== Danio rerio vaspb (Vasodilator-stimulated phosphoprotein) ==

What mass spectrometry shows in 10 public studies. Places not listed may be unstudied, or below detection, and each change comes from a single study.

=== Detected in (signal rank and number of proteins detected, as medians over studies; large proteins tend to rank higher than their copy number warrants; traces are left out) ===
• PAC2 cells [no. 480 of 6400 (1 study)]
• ventricle [no. 1300 of 5000 (1 study)]
• atrium [no. 1400 of 5300 (1 study)]
• embryo [no. 1300 of 3800 (3 studies, 680 to 2100)]
• larval trunk [no. 1700 of 5700 (1 study)]
• endothelial cells [no. 1000 of 2000 (1 study)]
• sperm [no. 1800 of 4700 (1 study)]
• larva [no. 2200 of 6000 (1 study)]
• liver [no. 2900 of 5200 (1 study)]

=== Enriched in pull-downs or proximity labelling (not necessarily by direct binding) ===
• AHA-labeled (4 mM, 48 h) vs unlabeled control — BONCAT (DBCO-agarose click) pull-downs from whole zebrafish larvae — 6.9-fold (n=3)